Mex3c (Mex-3 RNA binding family member C), Rattus norvegicus

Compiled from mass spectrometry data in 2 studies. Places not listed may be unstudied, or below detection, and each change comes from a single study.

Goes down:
- thapsigargin 200 nM (16 h) vs untreated [rat INS-1E insulinoma cells]: 1.7× (n=2)
- thapsigargin 200 nM (24 h) vs untreated [rat INS-1E insulinoma cells]: 1.6× (n=2)
- 3 h after oleic acid vs before treatment [lung tissue of rats]: 1.9× (n=3)